== Haloferax volcanii S-adenosylmethionine synthase (mat) ==

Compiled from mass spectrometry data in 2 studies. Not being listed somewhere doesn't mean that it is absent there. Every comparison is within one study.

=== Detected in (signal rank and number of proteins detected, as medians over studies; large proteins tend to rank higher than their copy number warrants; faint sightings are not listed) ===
- cultured cells	no. 130 of 2200 (1 study)

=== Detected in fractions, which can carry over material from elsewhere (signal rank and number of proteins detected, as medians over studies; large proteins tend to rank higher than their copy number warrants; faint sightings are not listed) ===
- cultured cells, soluble fraction	no. 68 of 2200 (1 study)
- cultured cells, membranes	no. 220 of 2200 (1 study)